## Slc13a2, Solute carrier family 13 member 2 in Rattus norvegicus

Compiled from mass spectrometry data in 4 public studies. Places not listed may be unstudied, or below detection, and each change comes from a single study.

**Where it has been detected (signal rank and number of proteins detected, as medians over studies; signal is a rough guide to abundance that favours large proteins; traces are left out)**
urine [#590 of 1900 (1 study)]
brain [#1700 of 2800 (1 study)]
kidney [#3200 of 7300 (3 studies, 1500 to 3400)]
kidney tubules [#3200 of 5900 (1 study)]